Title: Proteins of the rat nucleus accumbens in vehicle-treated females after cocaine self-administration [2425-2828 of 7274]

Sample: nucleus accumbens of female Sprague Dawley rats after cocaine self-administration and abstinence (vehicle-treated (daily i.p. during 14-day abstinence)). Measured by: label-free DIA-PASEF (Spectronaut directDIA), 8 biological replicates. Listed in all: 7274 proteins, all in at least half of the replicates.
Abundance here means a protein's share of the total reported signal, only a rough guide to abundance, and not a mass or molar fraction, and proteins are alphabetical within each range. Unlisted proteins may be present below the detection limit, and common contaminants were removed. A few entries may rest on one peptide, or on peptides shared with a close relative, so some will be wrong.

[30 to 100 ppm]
Phospholipid-transporting ATPase ABCA3 (Abca3) [A0A0G2K1Q8]
ATP-binding cassette, subfamily A (ABC1), member 8a (Abca8a) [D3ZCF8]
ATP binding cassette subfamily E member 1 (Abce1) [D3ZD23]
Palmitoyl-protein thioesterase ABHD10, mitochondrial (Abhd10) [Q5I0K5]
sn-1-specific diacylglycerol lipase ABHD11 (Abhd11) [A0A8I6AS56]
Lysophosphatidylserine lipase ABHD12 (Abhd12) [Q6AYT7]
Monoacylglycerol lipase ABHD6 (Abhd6) [Q5XI64]
Acyl-CoA dehydrogenase family, member 8 (Acad8) [A0A8I5ZQL5]
Apoptotic chromatin condensation inducer 1 (Acin1) [A0A8I5Y5F2]
Acyl-CoA thioesterase 2 (Acot2) [A0A8I6A1M5]
Long-chain-fatty-acid--CoA ligase 1 (Acsl1) [P18163]
Propionate--CoA ligase (Acss2) [A0A8I6GJ11]
Adhesion G-protein coupled receptor G1 (Adgrg1) [A0A0G2JSP0]
Adhesion G protein-coupled receptor L1 (Adgrl1) [O88917]
ADP-ribosylhydrolase ARH1 (Adprh) [Q02589]
1-acylglycerol-3-phosphate O-acyltransferase 3 (Agpat3) [G3V648]
Adenylate kinase 4, mitochondrial (Ak4) [Q9WUS0]
A-kinase anchoring protein 17A (Akap17a) [F1MAF2]
Aflatoxin B1 aldehyde reductase member 2 (Akr7a2) [Q8CG45]
Retinal dehydrogenase 2 (Aldh1a2) [Q63639]
Aldehyde dehydrogenase, mitochondrial (Aldh2) [P11884]
AP-3 complex subunit mu-1 (Ap3m1) [A0A8I6AGN0]
Amyloid-beta A4 precursor protein-binding family A member 1 (Apba1) [O35430]
Amyloid beta precursor like protein 1 (Aplp1) [A0A8I6AD03]
Apolipoprotein A-IV (Apoa4) [P02651]
Apolipoprotein C-III (Apoc3) [A0A0H2UI39]
Apolipoprotein D (Apod) [M0R4S2]
non-specific serine/threonine protein kinase (Araf) [A0A8I5ZXA9]
Coatomer subunit delta (Arcn1) [Q66H80]
Rho GTPase-activating protein 44 (Arhgap44) [F1LQX4]
Rho guanine nucleotide exchange factor 12 (Arhgef12) [A0A0G2K860]
Rho guanine nucleotide exchange factor 7 (Arhgef7) [O55043]
Outer mitochondrial transmembrane helix translocase (Atad1) [Q505J9]
Alpha-tubulin N-acetyltransferase 1 (Atat1) [Q6MG11]
Autophagy related 2B (Atg2b) [F1MAF8]
Renin receptor (Atp6ap2) [Q6AXS4]
Vacuolar proton pump subunit B (Atp6v1b1) [D3ZZS8]
Attractin (Atrn) [Q99J86]
5-azacytidine-induced protein 2 (Azi2) [Q4KMA0]
Basal cell adhesion molecule (Bcam) [Q9ESS6]
2-oxoisovalerate dehydrogenase subunit alpha, mitochondrial (Bckdha) [P11960]
Bifunctional apoptosis regulator (Bfar) [Q5PQN2]
Vesicle transport protein SEC20 (Bnip1) [Q8VHI8]
BolA family member 2, pseudogene 1 (Bola2l2) [A0A8I6AEV8]
Serine/threonine-protein kinase BRSK1 (Brsk1) [B2DD29]
Carbonic anhydrase 4 (Ca4) [P48284]
Voltage-dependent L-type calcium channel subunit beta-3 (Cacnb3) [P54287]
Calumenin (Calu) [A6IEC6]
Calcium/calmodulin-dependent protein kinase kinase 1 (Camkk1) [A0A8I6AEA0]
Calcium-regulated heat stable protein 1 (Carhsp1) [Q9WU49]
Histone-arginine methyltransferase CARM1 (Carm1) [Q4AE70]
Catalase (Cat) [P04762]
Caveolae-associated protein 1 (Cavin1) [P85125]
Carbonyl reductase (NADPH) (Cbr1l3) [A0A0G2JSW9]
Cystathionine beta-synthase (Cbs) [P32232]
Cbx5 protein (Cbx5) [B2RYU7]
Coiled-coil domain containing 124 (Ccdc124) [D3ZUL1]
Coiled-coil domain-containing protein 175 (Ccdc175) [Q5PQJ9]
Coiled-coil domain-containing protein 22 (Ccdc22) [P86182]
CCZ1 homolog B, vacuolar protein trafficking and biogenesis associated (Ccz1) [A0A140UHX9]
CDC42 small effector protein 2 (Cdc42se2) [A1L1K4]
Cadherin-2 (Cdh2) [Q9Z1Y3]
Cadherin-related family member 5 (Cdhr5) [Q9JIK1]
Protein CDV3 homolog (Cdv3) [Q5XIM5]
Cadherin, EGF LAG seven-pass G-type receptor 2 (Celsr2) [G3V8P3]
Centromere protein V (Cenpv) [D4A9A3]
Centrin 2 (Cetn2) [G3V9W0]
Mitochondrial intermembrane space import and assembly protein 40 (Chchd4) [Q5BJN5]
Anamorsin (Ciapin1) [Q5XID1]
Cytoplasmic linker associated protein 1 (Clasp1) [A0A8I6AEZ5]
Methylosome subunit pICln (Clns1a) [Q6P9X1]
Canopy FGF signaling regulator 2 (Cnpy2) [A0JN30]
Ciliary neurotrophic factor receptor subunit alpha (Cntfr) [A0A8I5Y668]
Contactin-5 (Cntn5) [P97527]
Contactin associated protein 2 (Cntnap2) [A0A8I6GH02]
COP9 signalosome complex subunit 6 (Cops6) [A0A8I5YBR2]
Ubiquinone biosynthesis O-methyltransferase, mitochondrial (Coq3) [Q63159]
2-methoxy-6-polyprenyl-1,4-benzoquinol methylase, mitochondrial (Coq5) [Q4G064]
Carboxypeptidase D (Cpd) [Q9JHW1]
Copine 4 (Cpne4) [A0A8I5ZPL3]
Copine-7 (Cpne7) [H1UBN0]
Serine/threonine-protein phosphatase CPPED1 (Cpped1) [Q66H71]
Capping protein inhibiting regulator of actin dynamics (Cracd) [D4A5F4]
Protein disulfide isomerase Creld1 (Creld1) [Q4V7F2]
Cysteine-rich protein 2 (Crip2l2) [D4ACX1]
Cartilage acidic protein 1 (Crtac1) [A0A096MJG4]
Crystallin zeta like 1 (Cryzl1) [Q5XI39]
Cold shock domain-containing protein E1 (Csde1) [P18395]
Casein kinase II subunit alpha (Csnk2a2) [F7FH41]
Cullin-3 (Cul3) [B5DF89]
Cytochrome b5 (Cyb5a) [P00173]
Cysteine-rich and transmembrane domain-containing protein 1 (Cystm1) [A0A8I5ZQ00]
Cold inducible RNA binding protein (Dazap1) [A0A8I6ANV1]
DNA damage inducible 1 homolog 2 (Ddi2) [A0A8I5Y0Y2]
Dolichyl-diphosphooligosaccharide--protein glycosyltransferase 48 kDa subunit (Ddost) [Q641Y0]
RNA helicase (Ddx3y) [A0A0G2K9N3]
H/ACA ribonucleoprotein complex subunit DKC1 (Dkc1) [P40615]
DnaJ (Hsp40) homolog, subfamily A, member 4 (Dnaja4) [Q4QR73]
DnaJ heat shock protein family (Hsp40) member B1 (Dnajb1) [D3ZUU5]
DnaJ heat shock protein family (Hsp40) member B2 (Dnajb2) [A0A8I6A5U2]
DnaJ heat shock protein family (Hsp40) member B4 (Dnajb4) [Q5XIP0]
DnaJ heat shock protein family (Hsp40) member C13 (Dnajc13) [A0A8I6AFJ7]
DnaJ heat shock protein family (Hsp40) member C7 (Dnajc7) [A0A0G2K435]
Developmentally regulated GTP binding protein 2 (Drg2) [A0A8I5ZWK0]
Cytoplasmic dynein 1 intermediate chain 2 (Dync1i2) [A6HM44]
Dynein light chain roadblock-type 1 (Dynlrb1) [P62628]
Ethylmalonyl-CoA decarboxylase (Echdc1) [Q6AYG5]
Enoyl-CoA delta isomerase 1, mitochondrial (Eci1) [P23965]
Eukaryotic translation initiation factor 1B (Eif1b) [F7F4Q4]
Eukaryotic translation initiation factor 2 subunit 3, X-linked (Eif2s3) [P81795]
Eukaryotic translation initiation factor 3 subunit A (Eif3a) [Q1JU68]
Eukaryotic translation initiation factor 3 subunit K (Eif3k) [A0A8I5ZX76]
Engulfment and cell motility 1 (Elmo1) [D3ZY46]
Elongin-C (Eloc) [P83941]
ER membrane protein complex subunit 2 (Emc2) [B0BNG0]
EMAP like 4 (Eml4) [A0A0G2K2Z0]
bis(5'-adenosyl)-triphosphatase (Enpp4) [F1LTZ5]
Small ribosomal subunit protein uS5 C-terminal domain-containing protein (ENSRNOG00000066500) [A0A8I6A3D4]
receptor protein-tyrosine kinase (Epha4) [D3ZZK3]
receptor protein-tyrosine kinase (Epha5) [A0A8I6A019]
Epsin 2 (Epn2) [Q505I9]
Endoplasmic reticulum aminopeptidase 1 (Erap1) [Q9JJ22]
Endoplasmic reticulum-Golgi intermediate compartment protein (Ergic3) [A0A8I5Y0G1]
Endothelial cell-selective adhesion molecule (Esam) [Q6AYD4]
Eukaryotic peptide chain release factor subunit 1 (Etf1) [Q5U2Q7]
ETHE1, persulfide dioxygenase (Ethe1) [A6J903]
Actin-associated protein FAM107A (Fam107a) [A0A8L2QVA1]
Protein FAM136A (Fam136a) [B0BN94]
Family with sequence similarity 171, member A1 (Fam171a1) [A0A8I6AEW7]
FERM, ARHGEF and pleckstrin domain-containing protein 1 (Farp1) [F1LYQ8]
Phenylalanine--tRNA ligase beta subunit (Farsb) [Q68FT7]
F-box/LRR-repeat protein 16 (Fbxl16) [Q5MJ12]
F-box protein 41 (Fbxo41) [A0A0G2K9A9]
FERRY endosomal RAB5 effector complex subunit 3 (Ferry3) [D4A770]
Bis(5'-adenosyl)-triphosphatase (Fhit) [A0A8I5ZQ19]
Peptidyl-prolyl cis-trans isomerase FKBP1B (Fkbp1b) [P97534]
Peptidyl-prolyl cis-trans isomerase FKBP8 (Fkbp8) [Q3B7U9]
Filamin A (Flna) [A0A8I5ZV49]
Filamin C (Flnc) [A0A8I5ZMA0]
Formin-like 1 (Fmnl1) [A0A0G2JYU6]
Forkhead box P1 (Foxp1) [A0A8I5ZVX5]
FAD-dependent oxidoreductase domain-containing protein 1 (Foxred1) [D3ZEH2]
Fibronectin type III and SPRY domain containing 1-like (Fsd1l) [A0A8I6AAF2]
Frataxin, mitochondrial (Fxn) [M0RAK4]
RNA-binding protein FXR1 (Fxr1) [A0A8I6AM03]
Non-lysosomal glucosylceramidase (Gba2) [D4A6U0]
1,4-alpha-glucan branching enzyme (Gbe1) [A0A0G2JTB2]
Glutaryl-CoA dehydrogenase, mitochondrial (Gcdh) [A0A8I5ZN89]
Glutamate--cysteine ligase catalytic subunit (Gclc) [P19468]
GDNF family receptor alpha-2 (Gfra2) [A0A8I6B3J9]
Glutaredoxin 5 (Glrx5) [D4ADD7]
Guanine nucleotide-binding protein subunit alpha-11 (Gna11) [Q9JID2]
Prosaposin receptor GPR37 (Gpr37) [Q9QYC6]
G-protein coupled receptor 37-like 1 (Gpr37l1) [Q9QYC5]
G protein-coupled receptor, class C, group 5, member B (Gprc5b) [A0A0G2K4B0]
GPRIN family member 3 (Gprin3) [A0A8I6A8S7]
Glutamate receptor (Gria3) [G3V6Z5]
Glutamate receptor ionotropic, NMDA 1 (Grin1) [P35439]
G protein-coupled receptor kinase (Grk2) [F1LMA4]
Metabotropic glutamate receptor 2 (Grm2) [P31421]
General transcription factor II-I (Gtf2i) [Q5U2Y1]
Guanylate cyclase soluble subunit alpha-1 (Gucy1a1) [P19686]
Retinal guanylyl cyclase 2 (Gucy2f) [P51842]
Glycogenin-1 (Gyg1) [O08730]
Glycogen [starch] synthase, muscle (Gys1) [A2RRU1]
H1.10 linker histone (H1f10) [D3ZIX4]
Hyaluronan and proteoglycan link protein 2 (Hapln2) [G3V8G6]
Globin c1 (Hba-a3) [Q63910]
HBS1-like protein (Hbs1l) [Q6AXM7]
Potassium/sodium hyperpolarization-activated cyclic nucleotide-gated channel 1 (Hcn1) [Q9JKB0]
Hepatoma-derived growth factor (Hdgf) [Q8VHK7]
HEAT repeat containing 3 (Heatr3) [D3ZV81]
Hepatocyte growth factor-regulated tyrosine kinase substrate (Hgs) [Q9JJ50]
Huntingtin interacting protein 1 related (Hip1r) [F1LML7]
Histone H2A (Hist1h2anl2) [A0A8I6ARS7]
Heterogeneous nuclear ribonucleoprotein F (Hnrnpf) [Q794E4]
Heterogeneous nuclear ribonucleoprotein H3 (Hnrnph3) [A0A0G2JVA2]
Hook microtubule-tethering protein 1 (Hook1) [A0A8I6AX65]
Peroxisomal multifunctional enzyme type 2 (Hsd17b4) [P97852]
Heat shock-related 70 kDa protein 2 (Hspa2) [P14659]
Huntingtin (Htt) [G3V9P7]
Putative hydroxypyruvate isomerase (Hyi) [F1LZJ4]
DNA-binding protein inhibitor ID-4 (Id4) [E9PU21]
Immunoglobulin superfamily member 21 (Igsf21) [M0RAS4]
Isochorismatase domain containing 2A (Isoc2a) [A0A8I6GL72]
Integrin subunit alpha V (Itgav) [A0A0G2JVZ6]
Integrin beta (Itgb8) [A0A0G2JVU1]
Junctional adhesion molecule 2 (Jam2) [Q3MHC0]
Katanin p60 ATPase-containing subunit A-like 1 (Katnal1) [Q5XIK7]
Kelch repeat and BTB domain containing 11 (Kbtbd11) [D4A5J1]
Potassium voltage-gated channel subfamily A member 1 (Kcna1) [P10499]
ATP-sensitive inward rectifier potassium channel 10 (Kcnj10) [P49655]
KH domain-containing, RNA-binding, signal transduction-associated protein 1 (Khdrbs1) [Q91V33]
Kinesin-like protein KIF1B (Kif1b) [O88658]
Kininogen-1 (Kng1) [P08934]
Kynurenine--oxoglutarate transaminase 1 (Kyat1) [Q08415]
Lactamase, beta (Lactb) [D3ZFJ6]
Late endosomal/lysosomal adaptor, MAPK and MTOR activator 2 (Lamtor2) [A0A1B0GWT7]
La ribonucleoprotein 1, translational regulator (Larp1) [A0A8I6GJC3]
Lymphocyte cytosolic protein 1 (Lcp1) [A0A8I6G984]
Protein lin-7 homolog C (Lin7c) [Q792I0]
Leucine rich repeat containing 47 (Lrrc47) [F1LT49]
Leucine-rich repeat-containing protein 57 (Lrrc57) [Q5FVI3]
Leucine-rich repeat-containing protein 59 (Lrrc59) [Q5RJR8]
Volume-regulated anion channel subunit LRRC8A (Lrrc8a) [Q4V8I7]
LSM family member 14B (Lsm14b) [A0A0G2JZY0]
U6 snRNA-associated Sm-like protein LSm2 (Lsm2) [A0A0G2K8Q7]
U6 snRNA-associated Sm-like protein LSm8 (Lsm8) [A6IE42]
Lumican (Lum) [P51886]
Leucine-zipper-like transcription regulator 1 (Lztr1) [A6JSL5]
ADP-ribose glycohydrolase MACROD1 (Macrod1) [Q8K4G6]
Mitogen-activated protein kinase 8 interacting protein 3 (Mapk8ip3) [A0A8I5ZV07]
Magnesium-dependent phosphatase 1 (Mdp1) [D4A4U3]
Mitofusin-2 (Mfn2) [Q8R500]
Migration and invasion enhancer 1 (Mien1) [A0A8I5ZRY0]
Malectin (Mlec) [Q5FVQ4]
Malonyl-CoA decarboxylase, mitochondrial (Mlycd) [Q920F5]
Metabolism of cobalamin associated A (Mmaa) [D3ZNY3]
Mannose-6-phosphate isomerase (Mpi) [Q68FX1]
Myosin phosphatase Rho interacting protein (Mprip) [A0A0G2JUR5]
Mitochondrial ribosomal protein L13 (Mrpl13) [Q5XFW4]
Large ribosomal subunit protein mL46 (Mrpl46) [Q5RK00]
Large ribosomal subunit protein mL62 (Mrpl58) [A0A8I6GEF9]
Mitochondrial ribosomal protein S22 (Mrps22) [Q0D2L2]
Small ribosomal subunit protein mS26 (Mrps26) [Q9EPJ3]
Small ribosomal subunit protein mS31 (Mrps31) [B0BN56]
Myocardin related transcription factor A (Mrtfa) [A0A8I6AI47]
Mitochondrial fission process protein 1 (Mtfp1) [A6IKE5]
Phosphatidylinositol-3,5-bisphosphate 3-phosphatase MTMR2 (Mtmr2) [A0A8I5ZTB8]
Major vault protein (Mvp) [Q62667]
N-acetyl-D-glucosamine kinase (Nagk) [P81799]
Probable N-acetyltransferase 14 (Nat14) [A0A8I5ZXU2]
BOS complex subunit NCLN (Ncln) [Q5XIA1]
E3 ubiquitin-protein ligase (Nedd4) [A0A0G2K8P3]
Nedd8 [A0A8I6AG01]
Neudesin (Nenf) [Q6IUR5]
Nuclear factor 1 (Nfia) [A0A8I6AR84]
Deaminated glutathione amidase (Nit1) [Q7TQ94]
Neurolysin, mitochondrial (Nln) [P42676]
Nucleoside diphosphate kinase (Nme3) [G3V816]
NmrA-like family domain-containing protein 1 (Nmral1) [A0A0G2K5K3]
Nucleolar and coiled-body phosphoprotein 1 (Nolc1) [P41777]
Nucleolar protein 56 (Nop56) [Q4KLK7]
Neuronal pentraxin receptor (Nptxr) [O35764]
Neurexin-2 (Nrxn2) [Q63374]
Neurexin 3 (Nrxn3) [A0A8I6GKC4]
Netrin 5 (Ntn5) [A0A8I6AQG1]
Bis(5'-nucleosyl)-tetraphosphatase [asymmetrical] (Nudt2) [Q6PEC0]
Nucleoporin NUP188 (Nup188) [F1LRC6]
Nuclear pore complex protein Nup54 (Nup54) [P70582]
Nuclear pore complex protein Nup88 (Nup88) [O08658]
Protein OSCP1 (Oscp1) [Q4QQS3]
Serine/threonine-protein kinase OSR1 (Oxsr1) [A0A8I5ZNK2]
Ig gamma-1 chain C region (P20759)
Bifunctional phosphoribosylaminoimidazole carboxylase/phosphoribosylaminoimidazole succinocarboxamide synthetase (Paics) [P51583]
Poly(A) binding protein interacting protein 1 (Paip1) [A0A0G2JVP5]
Peptidylglycine alpha-amidating monooxygenase (Pam) [P14925]
4'-phosphopantetheine phosphatase (Pank4) [G3V7T3]
Propionyl-CoA carboxylase alpha chain, mitochondrial (Pcca) [A0A8I5YBZ6]
Protocadherin-8 (Pcdh8) [D3ZE55]
Protocadherin 9 (Pcdh9) [A0A8I5ZK96]
Purkinje cell protein 4-like 1 (Pcp4l1) [A0A8I6AUS6]
Programmed cell death 5 (Pdcd5) [D4ADF5]
Programmed cell death protein 6 (Pdcd6) [G3V7W1]
3',5'-cyclic-AMP phosphodiesterase 4B (Pde4b) [P14646]
3-phosphoinositide-dependent protein kinase 1 (Pdpk1) [O55173]
6-phosphofructo-2-kinase/fructose-2,6-bisphosphatase 2 (Pfkfb2) [Q9JJH5]
PiggyBac transposable element derived 5 (Pgbd5) [D3ZSZ4]
Type 1 phosphatidylinositol 4,5-bisphosphate 4-phosphatase (Pip4p1) [Q5PPM8]
Phospholipase A-2-activating protein (Plaa) [P54319]
Pleckstrin (Plek) [Q4KM33]
Phospholipid phosphatase related 4 (Plppr4) [A0A8I6A0S8]
Plexin D1 (Plxnd1) [D4AA77]
Phosphomannomutase (Pmm2) [F7F1X7]
Mitochondrial-processing peptidase subunit alpha (Pmpca) [A0A8I6AB79]
Calcium-independent phospholipase A2-gamma (Pnpla8) [D3ZRC4]
Protein phosphatase methylesterase 1 (Ppme1) [Q4FZT2]
Protein phosphatase 1 regulatory subunit (Ppp1r12c) [A0A0G2K4R1]
Serine/threonine-protein phosphatase 2A 56 kDa regulatory subunit beta isoform (Ppp2r5b) [Q80W83]
Serine/threonine-protein phosphatase (Ppp3cc) [A0A0G2K820]
Protein phosphatase 4, regulatory subunit 2 (Ppp4r2) [D4A8H5]
PRA1 family protein (Praf2) [A0A0G2JTX2]
cAMP-dependent protein kinase type I-beta regulatory subunit (Prkar1b) [P81377]
Proline rich 36 (Prr36) [D3ZUH5]
Proline-rich transmembrane protein 3 (Prrt3) [D3ZWQ0]
Prosaposin (Psap) [P10960]
26S proteasome non-ATPase regulatory subunit 5 (Psmd5) [G3V8G2]
Polypyrimidine tract-binding protein 2 (Ptbp2) [Q66H20]
Phosphatidylserine synthase 2 (Ptdss2) [B2GV22]
Glycogen phosphorylase, liver form (Pygl) [P09811]
KH domain-containing RNA-binding protein QKI (Qki) [A0A0G2JXZ5]
RAB23, member RAS oncogene family (Rab23) [D3ZRM5]
Ras-related protein Rab-27B (Rab27b) [Q99P74]
RAB33A, member RAS oncogene family (Rab33a) [D3ZCU8]
RAB39A, member RAS oncogene family (Rab39a) [D3ZZP2]
Rab3 GTPase-activating protein catalytic subunit (Rab3gap1) [A0A0G2JXA1]
Ras-related protein Rab-4B (Rab4b) [P51146]
Guanine nucleotide exchange factor MSS4 (Rabif) [Q08326]
RALY heterogeneous nuclear ribonucleoprotein (Raly) [A0A0G2K974]
Ran-binding protein 9 (Ranbp9) [A0A8I5Y176]
RAS protein activator like 2 (Rasal2) [A0A8I5ZWM6]
Ras-specific guanine nucleotide-releasing factor 1 (Rasgrf1) [P28818]
Retinol dehydrogenase 14 (Rdh14) [D3ZUY0]
Receptor expression-enhancing protein (Reep1) [A0A8I5ZTG4]
RAB11 binding and LisH domain, coiled-coil and HEAT repeat containing (Relch) [D3ZJ01]
Oligoribonuclease, mitochondrial (Rexo2) [Q5U1X1]
Ras homolog family member F, filopodia associated (Rhof) [D3ZRB3]
Regulator of microtubule dynamics protein 3 (Rmdn3) [Q66H15]
E3 ubiquitin protein ligase (Rnf20) [D3ZYQ9]
Roundabout guidance receptor 1 (Robo1) [A0A8I5ZX35]
Reactive oxygen species modulator 1 (Romo1) [D4A742]
Large ribosomal subunit protein eL24 (Rpl24) [P83732]
Large ribosomal subunit protein eL29 (Rpl29) [P25886]
Dolichyl-diphosphooligosaccharide--protein glycosyltransferase subunit 2 (Rpn2) [P25235]
Small ribosomal subunit protein uS19 (Rps15) [P62845]
Small ribosomal subunit protein uS12 (Rps23) [P62268]
RuvB-like 1 (Ruvbl1) [P60123]
RuvB-like helicase (Ruvbl2) [G3V8T5]
Sphingosine 1-phosphate receptor 5 (S1pr5) [Q9JKM5]
Spermidine/spermine N1-acetyltransferase family member 2 (Sat2) [A0A0G2K1J8]
Sodium channel protein type 8 subunit alpha (Scn8a) [O88420]
45 kDa calcium-binding protein (Sdf4) [Q91ZS3]
Succinate dehydrogenase cytochrome b560 subunit, mitochondrial (Sdhc) [A0A8I5Y7P2]
Succinate dehydrogenase [ubiquinone] cytochrome b small subunit, mitochondrial (Sdhd) [Q6PCT8]
Protein SEC13 homolog (Sec13) [Q5XFW8]
SEC24 homolog A, COPII coat complex component (Sec24a) [D3ZZA8]
Alpha-1-antiproteinase (Serpina1) [P17475]
Serine (or cysteine) peptidase inhibitor, clade A, member 3N (Serpina3l) [F1LM05]
Leukocyte elastase inhibitor A (Serpinb1a) [Q4G075]
Splicing factor 1 (Sf1) [A0A8I5ZQ56]
SH3 domain-binding glutamic acid-rich-like protein 1 (Sh3bgrl1) [A0A8I6GHH3]
SH3 domain-binding glutamic acid-rich-like protein (Sh3bgrl2) [A0A0G2K8I0]
SH3 and multiple ankyrin repeat domains protein 1 (Shank1) [Q9WV48]
Proline rich membrane protein (Shisa4) [A0MV40]
Shroom family member 2 (Shroom2) [A0A8I6A0R5]
Signal-induced proliferation-associated 1 like 1 (Sipa1l1) [A0A0G2KAW2]
Monocarboxylate transporter 2 (Slc16a7) [Q63344]
Sodium-dependent phosphate transporter 2 (Slc20a2) [Q63488]
Solute carrier family 25 member 24 (Slc25a24) [F7EXY7]
long-chain-fatty-acid--CoA ligase (Slc27a4) [G3V7V3]
Sodium bicarbonate cotransporter 3 (Slc4a7) [Q9R1N3]
Sodium-dependent serotonin transporter (Slc6a4) [P31652]
Large neutral amino acids transporter small subunit 2 (Slc7a8) [Q9WVR6]
Synaptosomal-associated protein 29 (Snap29) [F7FPA1]
Small nuclear ribonucleoprotein G (Snrpg) [B5DEP7]
Syntrophin, beta 1 (Sntb1) [D3ZWC6]
NHP2-like protein 1 (Snu13) [P55770]
Sorbin and SH3 domain containing 1 (Sorbs1) [F1M820]
Sortilin (Sort1) [O54861]
Sperm associated antigen 9 (Spag9) [A0A0G2K6E8]
Spermatogenesis associated 2-like (Spata2L) [D4A9H7]
Spondin-1 (Spon1) [P35446]
Signal recognition particle 9 kDa protein (Srp9) [D4A511]
Serine/arginine repetitive matrix 2 (Srrm2) [A0A0G2K2M9]
Serine/threonine kinase 32C (Stk32c) [D4A3D9]
STE20/SPS1-related proline-alanine-rich protein kinase (Stk39) [O88506]
Dolichyl-diphosphooligosaccharide--protein glycosyltransferase subunit STT3A (Stt3a) [A0A8I6AND0]
Syntaxin-5 (Stx5) [Q08851]
Syntaxin binding protein 5L (Stxbp5l) [D3ZU84]
Transcription elongation factor SPT5 (Supt5h) [A0A1W2Q689]
Synaptic vesicle glycoprotein 2C (Sv2c) [Q9Z2I6]
threonine--tRNA ligase (Tars3) [A0A8I6AAW1]
TBC1 domain family, member 10b (Tbc1d10b) [D3ZSY8]
TBC1 domain family member 9 (Tbc1d9) [A0A0G2K9K0]
Protein THEM6 (Them6) [Q5XIE1]
Thyroid hormone receptor-associated protein 3 (Thrap3) [Q5M7V8]
Mitochondrial import inner membrane translocase subunit TIM23 (Timm23-ps8) [Q5XIW0]
TIP41-like protein (Tiprl) [A2VCX1]
Transmembrane emp24 domain-containing protein 7 (Tmed7) [D3ZTX0]
Voltage-gated monoatomic cation channel TMEM109 (Tmem109) [Q6AYQ4]
Transmembrane protein 160 (Tmem160) [D3ZZU4]
Tropomodulin 3 (Tmod3) [A6I1D5]
Thymosin beta-10 (Tmsb10) [P63312]
Thymosin beta-4 (Tmsb4x) [P62329]
Methyltransferase like 7A (Tmt1a) [Q3KRE2]
Trafficking protein particle complex subunit 14 (Trappc14) [A0A0G2KAX2]
Trafficking protein particle complex subunit 9 (Trappc9) [D3ZJK6]
Triple functional domain protein (Trio) [F1M0Z1]
Translin-associated protein X (Tsnax) [Q9JHB5]
TSPY-like 4 (Tspyl4) [Q66H46]
Tetratricopeptide repeat protein 19, mitochondrial (Ttc19) [D4A6D7]
Protein tweety homolog (Ttyh3) [A0A0G2K0W3]
Thioredoxin reductase 1, cytoplasmic (Txnrd1) [O89049]
Ubiquitin associated protein 2-like (Ubap2l) [A0A8I5ZUK2]
NEDD8-conjugating enzyme UBE2F (Ube2f) [Q5U203]
SUMO-conjugating enzyme UBC9 (Ube2i) [P63281]
Ubiquitin-conjugating enzyme E2 Z (Ube2z) [Q3B7D1]
Ubiquitin-protein ligase E3A (Ube3a) [F1M7B8]
Ubiquitin family domain containing 1 (Ubfd1) [G3V8E4]
UBX domain protein 6 (Ubxn6) [A0A0G2K012]
Ubiquitin-fold modifier-conjugating enzyme 1 (Ufc1) [Q6BBI8]
UDP-glucose:glycoprotein glucosyltransferase 1 (Uggt1) [Q9JLA3]
Ubiquinol-cytochrome-c reductase complex assembly factor 2 (Uqcc2) [B5DFN3]
Ubiquitin carboxyl-terminal hydrolase 10 (Usp10) [Q3KR59]
ubiquitinyl hydrolase 1 (Usp12) [A0A8I6ASR9]
Ubiquitin carboxyl-terminal hydrolase 47 (Usp47) [F1MAA1]
Vinculin (Vcl) [P85972]
Vezatin (Vezt) [Q5XI52]
Neurosecretory protein VGF (Vgf) [P20156]
Vacuolar protein sorting-associated protein 16 homolog (Vps16) [A0A8I5ZY36]
Vacuolar protein sorting-associated protein 51 homolog (Vps51) [F1M4I4]
WD repeat-containing protein 5 (Wdr5) [Q498M4]
Methylosome protein WDR77 (Wdr77) [Q4QR85]
Tyrosine--tRNA ligase, cytoplasmic (Yars1) [Q4KM49]